Sus scrofa proteasome subunit alpha type-2 (XP_003360255.2)

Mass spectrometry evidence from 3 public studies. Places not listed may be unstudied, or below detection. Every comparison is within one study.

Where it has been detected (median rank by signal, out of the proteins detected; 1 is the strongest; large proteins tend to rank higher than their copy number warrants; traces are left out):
  muscle satellite cells  rank 670 of 2700 (1 study)
  biceps femoris muscle  rank 630 of 910 (1 study)
  skeletal muscle (upper arm)  rank 850 of 1600 (1 study)
  triceps brachii muscle  rank 660 of 950 (1 study)
  skeletal muscle  rank 890 of 1800 (2 studies, 790 to 1000)
  skeletal muscle (thigh)  rank 1000 of 1700 (1 study)
  heart  rank 1200 of 1700 (1 study)